# Macaca mulatta EXT2 (1-aminocyclopropane-1-carboxylate synthase-like protein 1)

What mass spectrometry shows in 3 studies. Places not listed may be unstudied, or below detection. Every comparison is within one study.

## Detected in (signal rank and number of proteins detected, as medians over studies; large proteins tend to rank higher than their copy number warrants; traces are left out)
seminal plasma — rank 820 of 1600 (1 study)
hippocampus — rank 1700 of 5800 (1 study)
adrenal gland — rank 3000 of 7100 (1 study)
pituitary gland — rank 3500 of 7200 (1 study)
ovary — rank 3000 of 4400 (1 study)
kidney — rank 3800 of 5900 (1 study)
fallopian tube — rank 4100 of 6400 (1 study)
stomach — rank 4500 of 6600 (1 study)

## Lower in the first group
albumin-depleted amniotic fluid from pregnant rhesus macaques; gestation day 110 vs day 85: 1.7× (n=7)
albumin-depleted amniotic fluid from pregnant rhesus macaques; gestation day 135 vs day 85: 1.8× (n=7)